**Glycodeoxycholic acid**

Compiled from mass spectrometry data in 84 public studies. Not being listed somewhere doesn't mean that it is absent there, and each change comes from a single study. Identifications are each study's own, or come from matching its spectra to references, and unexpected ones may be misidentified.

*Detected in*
• blood plasma (Homo sapiens) — 20 studies
• blood serum (Homo sapiens) — 17 studies
• feces (Homo sapiens) — 13 studies
• feces (Mus musculus) — 5 studies
• urine (Homo sapiens) — 3 studies
• blood plasma (Mus musculus) — 3 studies
• liver (Rattus norvegicus) — 3 studies
• skeletal muscle (Bos taurus) — 2 studies
• blood (Homo sapiens) — 2 studies
• cecum (Mus musculus) — 2 studies
• liver (Mus musculus) — 2 studies
• cecal contents (Mus musculus) — 2 studies
• small intestine contents (Mus musculus) — 2 studies
• feces (microbial community with Homo sapiens) — 2 studies
• blood serum (Bos taurus) — 1 study
• feces (Callithrix jacchus) — 1 study
• cecum (Gallus gallus) — 1 study
• cecum (Gallus gallus with Campylobacter jejuni) — 1 study
• duodenum (Homo sapiens with microbial community) — 1 study
• jejunum (Homo sapiens with microbial community) — 1 study
• breast milk (Homo sapiens) — 1 study
• colon mucosa (Homo sapiens) — 1 study
• blood serum (Homo sapiens with Plasmodium falciparum) — 1 study
• small intestine lumen (Homo sapiens) — 1 study
• stool (Homo sapiens) — 1 study
• thyroid (Homo sapiens) — 1 study
• cerebrospinal fluid (Homo sapiens) — 1 study
• red blood cells (Homo sapiens) — 1 study
• clear cell renal cell carcinoma (Homo sapiens) — 1 study
• kidney (Homo sapiens) — 1 study
• liver (Macaca fascicularis) — 1 study
• hepatic portal vein serum (Macaca fascicularis) — 1 study
• blood plasma (Macaca mulatta) — 1 study
• lung (Macaca mulatta) — 1 study
• trachea (Macaca mulatta) — 1 study
• gut contents (Mus musculus) — 1 study
• colon (Mus musculus) — 1 study
• stool (Mus musculus) — 1 study
• ileum (Mus musculus) — 1 study
• colon contents (Mus musculus) — 1 study
• cecal contents (Mus musculus with Lactiplantibacillus plantarum) — 1 study
• feces (Mus musculus with Limosilactobacillus reuteri) — 1 study
• cecum (Rattus norvegicus) — 1 study
• blood serum (Rattus norvegicus) — 1 study
• blood plasma (Rattus norvegicus) — 1 study
• lung (Rattus norvegicus) — 1 study
• brown adipose tissue (Rattus norvegicus) — 1 study
• white adipose tissue (Rattus norvegicus) — 1 study
• kidney (Rattus norvegicus) — 1 study
• heart (Rattus norvegicus) — 1 study

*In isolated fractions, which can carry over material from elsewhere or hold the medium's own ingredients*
• breast milk, skim fraction (Homo sapiens) — 1 study
• HEC-1-A cells, culture medium (Streptococcus pyogenes with Homo sapiens) — 1 study

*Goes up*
• intestinal Fgf15 knockout vs control, both after vertical sleeve gastrectomy, in blood plasma of male intestine-specific Fgf15 knockout mice on a high-fat diet vs blood plasma of male control mice on a high-fat diet: 3.3× (n=5)
• high-fat diet vs control diet, in Dp16 mice, in plasma of male and female mice: 4.4× (n=10)
• Dp16 vs wild type, both on high-fat diet, in plasma of male and female mice: 3.5× (n=13)
• RYGB surgery vs no surgery (diet-induced obesity), in blood serum of male Wistar rats: 11× (n=9)
• tuberculosis patients vs healthy controls, in serum of adult humans: 2.7× (n=18)
• high-fat diet (placebo water) vs chow diet, in cecal contents of 129S1/SvImJ mice: 4.7× (n=4)
• high-fat diet (placebo water) vs chow diet, in cecal contents of 129S6/SvEvTac mice: 24× (n=4)
• after vs before fecal microbiota transplant, recurrent C. difficile infection, in human feces: 10× (n=12)
• after fecal microbiota transplant vs before, in feces of patients with recurrent Clostridioides difficile infection: 2.2× (n=3)
• exclusive enteral nutrition diet vs omnivore diet, in stool of healthy adult volunteers: 5.1× (n=10)
• cholic acid supplemented chow vs standard chow, no antibiotic, in small intestinal contents of adult female C57BL/6 mice: 11× (n=12)
• cholic acid supplemented chow vs standard chow, both with amoxicillin, in small intestinal contents of adult female C57BL/6 mice: 2.4× (n=12)

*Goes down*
• low-dose glucagon infusion 4 h vs before infusion, in blood plasma of healthy adults with overweight or obesity: 3.5× (n=11)
• high-dose glucagon infusion 4 h vs before infusion, in blood plasma of healthy adults with overweight or obesity: 4.2× (n=10)
• day 15 (recovery after antibiotics and bowel purge) vs baseline, on omnivore diet, in blood plasma of healthy adult volunteers: 3.6× (n=10)
• day 15 (recovery after antibiotics and bowel purge) vs baseline, on enteral nutrition diet, in blood plasma of healthy adult volunteers: 81× (n=10)
• day 15 (recovery after antibiotics and bowel purge) vs baseline, on vegan diet, in blood plasma of healthy adult volunteers: 13× (n=10)
• antibiotic cocktail vs no antibiotics, in lean rats, in blood serum of male Wistar rats: 3.2× (n=5)
• antibiotic cocktail vs no antibiotics, in diet-induced obesity, in blood serum of male Wistar rats: 3× (n=6)
• cholelithiasis with Liver-Gallbladder Damp-Heat syndrome vs healthy, in serum of adults with cholelithiasis vs serum of adults: 2.5× (n=28)
• metronidazole vs placebo, both on high-fat diet, in cecal contents of 129S1/SvImJ mice: quantified only in 129J HFD placebo (n=4)
• metronidazole vs placebo, both on high-fat diet, in cecal contents of C57BL/6J mice: 40× (n=4)
• cefoperazone vs vehicle, in duodenum contents of mice: 3.5× (n=5)
• age 2 months vs birth, in feces of infants and young children: 30× (n=40)
• age 6 months vs birth, in feces of infants and young children: 25× (n=40)
• 2% cholestyramine diet vs control diet, day 14, in feces of female C57BL/6 mice: 2.1× (n=6)
• vancomycin vs no antibiotics, in intestinal contents of female mice: 270× (n=6)
• clindamycin vs no antibiotics, in intestinal contents of male mice: 32× (n=6)
• vancomycin vs no antibiotics, in intestinal contents of male mice: 72× (n=6)
• cefoperazone vs vehicle, in ileum contents of mice: 6.5× (n=5)
• cefoperazone vs vehicle, in jejunum contents of mice: 4.2× (n=5)
• amoxicillin vs untreated, both on standard chow, in small intestinal contents of adult female C57BL/6 mice: 14× (n=12)